icl2 Mitochondrial 2-methylisocitrate lyase, Schizosaccharomyces pombe [Q9P6J1]

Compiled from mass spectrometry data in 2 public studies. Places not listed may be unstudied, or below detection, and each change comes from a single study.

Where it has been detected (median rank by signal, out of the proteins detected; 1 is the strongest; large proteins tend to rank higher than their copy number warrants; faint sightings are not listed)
- cultured cells  no. 750 of 1200 (1 study)

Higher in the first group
- Schizosaccharomyces pombe whole-cell lysates | phosphate-free medium for 4 h vs before starvation | 3.1x
- Schizosaccharomyces pombe whole-cell lysates | phosphate-free medium for 8 h vs before starvation | 1.7x